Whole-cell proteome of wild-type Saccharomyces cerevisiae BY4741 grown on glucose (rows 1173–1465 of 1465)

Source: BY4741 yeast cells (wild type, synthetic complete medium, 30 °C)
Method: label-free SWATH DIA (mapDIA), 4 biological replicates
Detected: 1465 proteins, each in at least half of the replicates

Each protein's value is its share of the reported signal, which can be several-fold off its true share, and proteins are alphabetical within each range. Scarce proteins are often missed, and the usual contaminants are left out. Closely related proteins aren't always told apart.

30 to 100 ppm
{"gene name": "2/YDR516C/YCL040W", "name": ""}
{"gene name": "2/YLR258W/YFR015C", "name": ""}
{"gene name": "2/YNL308C/reverse_YJR122W", "name": ""}
{"gene name": "2/YPL183C/reverse_YDR434W", "name": ""}
{"gene name": "2/YPR111W/YGR092W", "name": ""}
{"gene name": "20/YOR343W-B/YOR343W-A/YOR192C-B/YOR192C", "name": ""}
{"gene name": "3/YDR040C/YDR039C/YDR038C", "name": ""}
{"gene name": "3/YML078W/YDR304C/YDR155C", "name": ""}
{"gene name": "3/YOL086C/YMR303C/YBR145W", "name": ""}
{"gene name": "5/YMR046C/YMR045C/YDR170W-A/YBL005W-B/YB", "name": ""}
{"gene name": "AAT1", "name": "Aspartate aminotransferase, mitochondrial"}
{"gene name": "ACF2", "name": "Glucan endo-1,3-beta-D-glucosidase 2"}
{"gene name": "AFG1", "name": "Protein AFG1"}
{"gene name": "AIM21", "name": "Altered inheritance of mitochondria protein 21"}
{"gene name": "AKL1", "name": "Serine/threonine-protein kinase AKL1"}
{"gene name": "ALG2", "name": "Alpha-1,3/1,6-mannosyltransferase ALG2"}
{"gene name": "AMS1", "name": "Alpha-mannosidase"}
{"gene name": "APM3", "name": "AP-3 complex subunit mu"}
{"gene name": "ARP5", "name": "Actin-related protein 5"}
{"gene name": "ATO3", "name": "Ammonia transport outward protein 3"}
{"gene name": "AYR1", "name": "NADPH-dependent 1-acyldihydroxyacetone phosphate reductase"}
{"gene name": "BAR1", "name": "Barrierpepsin"}
{"gene name": "BCH1", "name": "Protein BCH1"}
{"gene name": "BCP1", "name": "Protein BCP1"}
{"gene name": "BNA4", "name": "Kynurenine 3-monooxygenase"}
{"gene name": "BNI5", "name": "Bud neck protein 5"}
{"gene name": "BOS1", "name": "Protein transport protein BOS1"}
{"gene name": "BUD27", "name": "Bud site selection protein 27"}
{"gene name": "BUG1", "name": "Binder of USO1 and GRH1 protein 1"}
{"gene name": "CAT5", "name": "5-demethoxyubiquinone hydroxylase, mitochondrial"}
{"gene name": "CCT6", "name": "T-complex protein 1 subunit zeta"}
{"gene name": "CDC55", "name": "Protein phosphatase PP2A regulatory subunit B"}
{"gene name": "CKA1", "name": "Casein kinase II subunit alpha"}
{"gene name": "CKB2", "name": "Casein kinase II subunit beta'"}
{"gene name": "CMK1", "name": "Calcium/calmodulin-dependent protein kinase I"}
{"gene name": "CNA1", "name": "Serine/threonine-protein phosphatase 2B catalytic subunit A1"}
{"gene name": "COQ9", "name": "Ubiquinone biosynthesis protein COQ9, mitochondrial"}
{"gene name": "COX12", "name": "Cytochrome c oxidase subunit 12, mitochondrial"}
{"gene name": "COX17", "name": "Cytochrome c oxidase copper chaperone"}
{"gene name": "COX20", "name": "Cytochrome c oxidase assembly protein COX20, mitochondrial"}
{"gene name": "COX5B", "name": "Cytochrome c oxidase subunit 5B, mitochondrial"}
{"gene name": "CSE1", "name": "Importin alpha re-exporter"}
{"gene name": "CSM1", "name": "Monopolin complex subunit CSM1"}
{"gene name": "CYC8", "name": "General transcriptional corepressor CYC8"}
{"gene name": "DAS2", "name": "Putative uridine kinase DAS2"}
{"gene name": "DCS2", "name": "Inactive diphosphatase DCS2"}
{"gene name": "DDP1", "name": "Diphosphoinositol polyphosphate phosphohydrolase DDP1"}
{"gene name": "DDR48", "name": "Stress protein DDR48"}
{"gene name": "DEG1", "name": "tRNA pseudouridine(38/39) synthase"}
{"gene name": "DID4", "name": "DOA4-independent degradation protein 4"}
{"gene name": "DIP2", "name": "U3 small nucleolar RNA-associated protein 12"}
{"gene name": "DOP1", "name": "Protein DOP1"}
{"gene name": "DPH1", "name": "2-(3-amino-3-carboxypropyl)histidine synthase subunit 1"}
{"gene name": "DPL1", "name": "Sphingosine-1-phosphate lyase"}
{"gene name": "DUG2", "name": "Probable di- and tripeptidase DUG2"}
{"gene name": "DUR1,2", "name": "Urea amidolyase"}
{"gene name": "EAP1", "name": "Protein EAP1"}
{"gene name": "EDC3", "name": "Enhancer of mRNA-decapping protein 3"}
{"gene name": "EFG1", "name": "rRNA-processing protein EFG1"}
{"gene name": "ELF1", "name": "Transcription elongation factor 1"}
{"gene name": "ELO2", "name": "Fatty acid elongase 2"}
{"gene name": "EMC1", "name": "ER membrane protein complex subunit 1"}
{"gene name": "ENT1", "name": "Epsin-1"}
{"gene name": "ERG8", "name": "Phosphomevalonate kinase"}
{"gene name": "ERV1", "name": "Mitochondrial FAD-linked sulfhydryl oxidase ERV1"}
{"gene name": "ESF1", "name": "Pre-rRNA-processing protein ESF1"}
{"gene name": "FAP7", "name": "Adenylate kinase isoenzyme 6 homolog FAP7"}
{"gene name": "FAU1", "name": "5-formyltetrahydrofolate cyclo-ligase"}
{"gene name": "FET5", "name": "Iron transport multicopper oxidase FET5"}
{"gene name": "FMP10", "name": "Uncharacterized mitochondrial membrane protein FMP10"}
{"gene name": "FMP46", "name": "Putative redox protein FMP46, mitochondrial"}
{"gene name": "GAL83", "name": "SNF1 protein kinase subunit beta-3"}
{"gene name": "GBP2", "name": "Serine/arginine (SR)-type shuttling mRNA binding protein GBP2"}
{"gene name": "GCD14", "name": "tRNA (adenine(58)-N(1))-methyltransferase catalytic subunit TRM61"}
{"gene name": "GCY1", "name": "Glycerol 2-dehydrogenase (NADP(+))"}
{"gene name": "GDH2", "name": "NAD-specific glutamate dehydrogenase"}
{"gene name": "GEA2", "name": "ARF guanine-nucleotide exchange factor 2"}
{"gene name": "GET2", "name": "Golgi to ER traffic protein 2"}
{"gene name": "GGA1", "name": "ADP-ribosylation factor-binding protein GGA1"}
{"gene name": "GLC3", "name": "1,4-alpha-glucan-branching enzyme"}
{"gene name": "GNP1", "name": "High-affinity glutamine permease"}
{"gene name": "GSC2", "name": "1,3-beta-glucan synthase component GSC2"}
{"gene name": "GSP2", "name": "GTP-binding nuclear protein GSP2/CNR2"}
{"gene name": "HAT2", "name": "Histone acetyltransferase type B subunit 2"}
{"gene name": "HEM13", "name": "Oxygen-dependent coproporphyrinogen-III oxidase"}
{"gene name": "HIF1", "name": "HAT1-interacting factor 1"}
{"gene name": "HOS3", "name": "Histone deacetylase HOS3"}
{"gene name": "HRK1", "name": "Serine/threonine-protein kinase HRK1"}
{"gene name": "HSM3", "name": "DNA mismatch repair protein HSM3"}
{"gene name": "HTL1", "name": "High temperature lethal protein 1"}
{"gene name": "IDP2", "name": "Isocitrate dehydrogenase [NADP] cytoplasmic"}
{"gene name": "IES4", "name": "Ino eighty subunit 4"}
{"gene name": "INO1", "name": "Inositol-3-phosphate synthase"}
{"gene name": "IPI3", "name": "Pre-rRNA-processing protein IPI3"}
{"gene name": "ITR1", "name": "Myo-inositol transporter 1"}
{"gene name": "JIP5", "name": "WD repeat-containing protein JIP5"}
{"gene name": "KTI12", "name": "Protein KTI12"}
{"gene name": "KTR4", "name": "Probable mannosyltransferase KTR4"}
{"gene name": "LCL2", "name": "Long chronological lifespan protein 2"}
{"gene name": "LEM3", "name": "Phospholipid-transporting ATPase accessory subunit LEM3"}
{"gene name": "LSB3", "name": "LAS seventeen-binding protein 3"}
{"gene name": "LSB5", "name": "LAS seventeen-binding protein 5"}
{"gene name": "MAD2", "name": "Mitotic spindle checkpoint component MAD2"}
{"gene name": "MAG1", "name": "DNA-3-methyladenine glycosylase"}
{"gene name": "MCM4", "name": "DNA replication licensing factor MCM4"}
{"gene name": "MIX14", "name": "Mitochondrial intermembrane space cysteine motif-containing protein MIX14"}
{"gene name": "MLC2", "name": "Myosin light chain 2"}
{"gene name": "MOG1", "name": "Nuclear import protein MOG1"}
{"gene name": "MPD1", "name": "Protein disulfide-isomerase MPD1"}
{"gene name": "MPM1", "name": "Mitochondrial peculiar membrane protein 1"}
{"gene name": "MRP20", "name": "Large ribosomal subunit protein uL23m"}
{"gene name": "MRP21", "name": "Small ribosomal subunit protein bS21m"}
{"gene name": "MRP4", "name": "Small ribosomal subunit protein uS2m"}
{"gene name": "MRPL1", "name": "Large ribosomal subunit protein uL1m"}
{"gene name": "MRPL13", "name": "Large ribosomal subunit protein mL50"}
{"gene name": "MRPL19", "name": "Large ribosomal subunit protein uL11m"}
{"gene name": "MRPL3", "name": "Large ribosomal subunit protein mL44"}
{"gene name": "MRPL35", "name": "Large ribosomal subunit protein mL38"}
{"gene name": "MRPS28", "name": "Small ribosomal subunit protein uS15m"}
{"gene name": "MRPS8", "name": "Small ribosomal subunit protein uS8m"}
{"gene name": "MSC3", "name": "Meiotic sister-chromatid recombination protein 3"}
{"gene name": "MSS116", "name": "ATP-dependent RNA helicase MSS116, mitochondrial"}
{"gene name": "MXR2", "name": "Peptide methionine sulfoxide reductase 2"}
{"gene name": "MZM1", "name": "Mitochondrial zinc maintenance protein 1, mitochondrial"}
{"gene name": "NAB3", "name": "Nuclear polyadenylated RNA-binding protein 3"}
{"gene name": "NAB6", "name": "RNA-binding protein NAB6"}
{"gene name": "NAM7", "name": "ATP-dependent helicase NAM7"}
{"gene name": "NAS6", "name": "Probable 26S proteasome regulatory subunit p28"}
{"gene name": "NAT5", "name": "N-alpha-acetyltransferase NAT5"}
{"gene name": "NBR9", "name": "Endonuclease NBR9"}
{"gene name": "NCB2", "name": "Negative cofactor 2 complex subunit beta"}
{"gene name": "NDI1", "name": "Rotenone-insensitive NADH-ubiquinone oxidoreductase, mitochondrial"}
{"gene name": "NGR1", "name": "Negative growth regulatory protein NGR1"}
{"gene name": "NIC96", "name": "Nucleoporin NIC96"}
{"gene name": "NNR1", "name": "NAD(P)H-hydrate epimerase"}
{"gene name": "NNR2", "name": "ATP-dependent (S)-NAD(P)H-hydrate dehydratase"}
{"gene name": "NOT5", "name": "General negative regulator of transcription subunit 5"}
{"gene name": "NSA1", "name": "Ribosome biogenesis protein NSA1"}
{"gene name": "NUM1", "name": "Nuclear migration protein NUM1"}
{"gene name": "NUP1", "name": "Nucleoporin NUP1"}
{"gene name": "NUP188", "name": "Nucleoporin NUP188"}
{"gene name": "NUP192", "name": "Nucleoporin NUP192"}
{"gene name": "OPI10", "name": "Protein OPI10"}
{"gene name": "OSH6", "name": "Oxysterol-binding protein homolog 6"}
{"gene name": "OSM1", "name": "Fumarate reductase 2"}
{"gene name": "PAM17", "name": "Presequence translocated-associated motor subunit PAM17, mitochondrial"}
{"gene name": "PBA1", "name": "Proteasome chaperone 1"}
{"gene name": "PEA2", "name": "Protein PEA2"}
{"gene name": "PEP1", "name": "Vacuolar protein sorting/targeting protein VPS10"}
{"gene name": "PET123", "name": "Small ribosomal subunit protein mS26"}
{"gene name": "PIH1", "name": "Protein interacting with Hsp90 1"}
{"gene name": "PMR1", "name": "Calcium-transporting ATPase 1"}
{"gene name": "POM152", "name": "Nucleoporin POM152"}
{"gene name": "PPH21", "name": "Serine/threonine-protein phosphatase PP2A-1 catalytic subunit"}
{"gene name": "PPH22", "name": "Serine/threonine-protein phosphatase PP2A-2 catalytic subunit"}
{"gene name": "PRM15", "name": "Phosphoribomutase"}
{"gene name": "PSP1", "name": "Protein PSP1"}
{"gene name": "PSP2", "name": "Protein PSP2"}
{"gene name": "PUF4", "name": "Pumilio homology domain family member 4"}
{"gene name": "RBK1", "name": "Ribokinase"}
{"gene name": "RCL1", "name": "rRNA processing protein RCL1"}
{"gene name": "REH1", "name": "Cytoplasmic 60S subunit biogenesis factor REH1"}
{"gene name": "RET3", "name": "Coatomer subunit zeta"}
{"gene name": "REX2", "name": "Oligoribonuclease, mitochondrial"}
{"gene name": "REX4", "name": "RNA exonuclease 4"}
{"gene name": "RFA3", "name": "Replication factor A protein 3"}
{"gene name": "RIA1", "name": "Ribosome assembly protein 1"}
{"gene name": "RIX1", "name": "Pre-rRNA-processing protein RIX1"}
{"gene name": "RMT2", "name": "Protein arginine N-methyltransferase 2"}
{"gene name": "ROT2", "name": "Glucosidase 2 subunit alpha"}
{"gene name": "RPC17", "name": "DNA-directed RNA polymerase III subunit RPC9"}
{"gene name": "RPC82", "name": "DNA-directed RNA polymerase III subunit RPC3"}
{"gene name": "RPL22A", "name": "Large ribosomal subunit protein eL22A"}
{"gene name": "RPL37B", "name": "Large ribosomal subunit protein eL37B"}
{"gene name": "RPO31", "name": "DNA-directed RNA polymerase III subunit RPC1"}
{"gene name": "RPS15", "name": "Small ribosomal subunit protein uS19"}
{"gene name": "RRF1", "name": "Ribosome-recycling factor, mitochondrial"}
{"gene name": "RRS1", "name": "Regulator of ribosome biosynthesis"}
{"gene name": "RSC4", "name": "Chromatin structure-remodeling complex subunit RSC4"}
{"gene name": "RSC6", "name": "Chromatin structure-remodeling complex protein RSC6"}
{"gene name": "RSM25", "name": "Small ribosomal subunit protein mS23"}
{"gene name": "RSM26", "name": "Small ribosomal subunit protein mS42"}
{"gene name": "RTT102", "name": "Regulator of Ty1 transposition protein 102"}
{"gene name": "RXT2", "name": "Transcriptional regulatory protein RXT2"}
{"gene name": "SAP30", "name": "Transcriptional regulatory protein SAP30"}
{"gene name": "SBH1", "name": "Protein transport protein SBH1"}
{"gene name": "SDH5", "name": "Succinate dehydrogenase assembly factor 2, mitochondrial"}
{"gene name": "SDH7", "name": "Succinate dehydrogenase assembly factor 3, mitochondrial"}
{"gene name": "SDS24", "name": "Protein SDS24"}
{"gene name": "SDS3", "name": "Transcriptional regulatory protein SDS3"}
{"gene name": "SEA4", "name": "SEH-associated protein 4"}
{"gene name": "SEC14", "name": "SEC14 cytosolic factor"}
{"gene name": "SEC22", "name": "Protein transport protein SEC22"}
{"gene name": "SEC62", "name": "Translocation protein SEC62"}
{"gene name": "SEC66", "name": "Translocation protein SEC66"}
{"gene name": "SEC7", "name": "ADP-ribosylation factor guanine nucleotide-exchange factor SEC7"}
{"gene name": "SEC9", "name": "Protein transport protein SEC9"}
{"gene name": "SEG1", "name": "Eisosome protein SEG1"}
{"gene name": "SFB2", "name": "SED5-binding protein 2"}
{"gene name": "SGT1", "name": "Protein SGT1"}
{"gene name": "SIT4", "name": "Serine/threonine-protein phosphatase PP1-1"}
{"gene name": "SMB1", "name": "Small nuclear ribonucleoprotein-associated protein B"}
{"gene name": "SMD2", "name": "Small nuclear ribonucleoprotein Sm D2"}
{"gene name": "SML1", "name": "Ribonucleotide reductase inhibitor protein SML1"}
{"gene name": "SOL4", "name": "6-phosphogluconolactonase 4"}
{"gene name": "SPA2", "name": "Protein SPA2"}
{"gene name": "SPC110", "name": "Spindle pole body component 110"}
{"gene name": "SPT15", "name": "TATA-box-binding protein"}
{"gene name": "SPT8", "name": "SAGA complex subunit SPT8"}
{"gene name": "SSM4", "name": "ERAD-associated E3 ubiquitin-protein ligase DOA10"}
{"gene name": "STE20", "name": "Serine/threonine-protein kinase STE20"}
{"gene name": "SUS1", "name": "SAGA complex subunit SUS1"}
{"gene name": "TAF9", "name": "SAGA complex/transcription factor TFIID complex subunit TAF9"}
{"gene name": "TAH1", "name": "TPR repeat-containing protein associated with Hsp90"}
{"gene name": "TBF1", "name": "Protein TBF1"}
{"gene name": "TCB2", "name": "Tricalbin-2"}
{"gene name": "TDA10", "name": "Probable ATP-dependent kinase TDA10"}
{"gene name": "TMA22", "name": "Translation machinery-associated protein 22"}
{"gene name": "TMT1", "name": "Trans-aconitate 3-methyltransferase"}
{"gene name": "TOM7", "name": "Mitochondrial import receptor subunit TOM7"}
{"gene name": "TPO3", "name": "Polyamine transporter 3"}
{"gene name": "TPT1", "name": "tRNA 2'-phosphotransferase"}
{"gene name": "TRA1", "name": "SAGA complex/NuA4 acetyltransferase complex subunit TRA1"}
{"gene name": "TRM3", "name": "tRNA (guanosine(18)-2'-O)-methyltransferase"}
{"gene name": "TRM5", "name": "tRNA (guanine(37)-N(1))-methyltransferase"}
{"gene name": "UBA4", "name": "Adenylyltransferase and sulfurtransferase UBA4"}
{"gene name": "UBP15", "name": "Ubiquitin carboxyl-terminal hydrolase 15"}
{"gene name": "UBP2", "name": "Ubiquitin carboxyl-terminal hydrolase 2"}
{"gene name": "UBR1", "name": "E3 ubiquitin-protein ligase UBR1"}
{"gene name": "UNG1", "name": "Uracil-DNA glycosylase"}
{"gene name": "VPS13", "name": "Intermembrane lipid transfer protein VPS13"}
{"gene name": "VPS24", "name": "Vacuolar protein-sorting-associated protein 24"}
{"gene name": "VPS27", "name": "Vacuolar protein sorting-associated protein 27"}
{"gene name": "VPS74", "name": "Vacuolar protein sorting-associated protein 74"}
{"gene name": "YBL055C", "name": "Deoxyribonuclease Tat-D"}
{"gene name": "YCH1", "name": "CDC25-like phosphatase YCH1"}
{"gene name": "YGR266W", "name": "Uncharacterized protein YGR266W"}
{"gene name": "YHR097C", "name": "Uncharacterized protein YHR097C"}
{"gene name": "YHR127W", "name": "Uncharacterized protein YHR127W"}
{"gene name": "YHR138C", "name": "Uncharacterized protein YHR138C"}
{"gene name": "YIR035C", "name": "Uncharacterized oxidoreductase YIR035C"}
{"gene name": "YJR096W", "name": "Uncharacterized oxidoreductase YJR096W"}
{"gene name": "YJR142W", "name": "Uncharacterized protein YJR142W"}
{"gene name": "YJU3", "name": "Monoglyceride lipase"}
{"gene name": "YLR225C", "name": "Uncharacterized SVF1-like protein YLR225C"}
{"gene name": "YLR287C", "name": "Uncharacterized protein YLR287C"}
{"gene name": "YMC1", "name": "Mitochondrial glycine transporter YMC1"}
{"gene name": "YMR124W", "name": "Uncharacterized protein YMR124W"}
{"gene name": "YNR034W-A", "name": "Uncharacterized protein YNR034W-A"}
{"gene name": "YOR111W", "name": "dTTP/UTP pyrophosphatase"}
{"gene name": "YOS9", "name": "Protein OS-9 homolog"}
{"gene name": "YPL067C", "name": "Uncharacterized protein YPL067C"}
{"gene name": "YPP1", "name": "Cargo-transport protein YPP1"}
{"gene name": "YPT32", "name": "GTP-binding protein YPT32/YPT11"}
{"gene name": "ZNG1", "name": "Zinc-regulated GTPase metalloprotein activator 1"}

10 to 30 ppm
{"gene name": "2/YGL190C/reverse_YBR138C", "protein": ""}
{"gene name": "2/YHR055C/YHR053C", "protein": ""}
{"gene name": "AIF1", "protein": "Apoptosis-inducing factor 1"}
{"gene name": "ALD3", "protein": "Aldehyde dehydrogenase [NAD(P)+] 2"}
{"gene name": "APL5", "protein": "AP-3 complex subunit delta"}
{"gene name": "ATM1", "protein": "Iron-sulfur clusters transporter ATM1, mitochondrial"}
{"gene name": "CHD1", "protein": "Chromo domain-containing protein 1"}
{"gene name": "CKA2", "protein": "Casein kinase II subunit alpha'"}
{"gene name": "DEF1", "protein": "RNA polymerase II degradation factor 1"}
{"gene name": "ENT3", "protein": "Epsin-3"}
{"gene name": "GET1", "protein": "Golgi to ER traffic protein 1"}
{"gene name": "GTS1", "protein": "Protein GTS1"}
{"gene name": "HBT1", "protein": "Protein HBT1"}
{"gene name": "HMG1", "protein": "3-hydroxy-3-methylglutaryl-coenzyme A reductase 1"}
{"gene name": "MCY1", "protein": "Putative mitochondrial cysteine synthase"}
{"gene name": "MLP1", "protein": "Protein MLP1"}
{"gene name": "MRPL17", "protein": "Large ribosomal subunit protein mL46"}
{"gene name": "NBA1", "protein": "Protein NBA1"}
{"gene name": "NQM1", "protein": "Transaldolase NQM1"}
{"gene name": "NUP53", "protein": "Nucleoporin NUP53"}
{"gene name": "OTU1", "protein": "Ubiquitin thioesterase OTU1"}
{"gene name": "PST1", "protein": "Cell wall mannoprotein PST1"}
{"gene name": "RAT1", "protein": "5'-3' exoribonuclease 2"}
{"gene name": "RNH70", "protein": "RNA exonuclease 1"}
{"gene name": "SNX4", "protein": "Sorting nexin-4"}
{"gene name": "SRY1", "protein": "L-threo-3-hydroxyaspartate ammonia-lyase"}
{"gene name": "TPK2", "protein": "cAMP-dependent protein kinase type 2"}
{"gene name": "UBX5", "protein": "UBX domain-containing protein 5"}
{"gene name": "VAM7", "protein": "Vacuolar morphogenesis protein 7"}
{"gene name": "VMS1", "protein": "tRNA endonuclease VMS1"}
{"gene name": "VTA1", "protein": "Vacuolar protein sorting-associated protein VTA1"}
{"gene name": "YER034W", "protein": "Uncharacterized protein YER034W"}
{"gene name": "YOR020W-A", "protein": "Uncharacterized protein YOR020W-A"}
{"gene name": "YPT31", "protein": "GTP-binding protein YPT31/YPT8"}

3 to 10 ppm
{"gene": "GRH1", "description": "GRASP65 homolog protein 1"}
{"gene": "PHO81", "description": "Phosphate system positive regulatory protein PHO81"}
{"gene": "SEM1", "description": "26S proteasome complex subunit SEM1"}

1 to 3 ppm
{"symbol": "HSP42", "protein": "Heat shock protein 42"}